## beta-Ursodeoxycholic acid

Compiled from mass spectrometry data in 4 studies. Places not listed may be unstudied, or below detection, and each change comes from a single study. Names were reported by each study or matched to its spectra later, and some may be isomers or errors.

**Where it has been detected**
- blood serum (Homo sapiens)  2 studies
- cecal contents (Mus musculus)  1 study
- cecal contents (Mus musculus with Lactiplantibacillus plantarum)  1 study
- feces (Mus musculus)  1 study

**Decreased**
- serum of adults with cholelithiasis vs serum of adults; cholelithiasis with Liver Qi Stagnation syndrome vs healthy: 5x (n=30)
- serum of adults with cholelithiasis vs serum of adults; cholelithiasis with Liver-Gallbladder Damp-Heat syndrome vs healthy: 11x (n=28)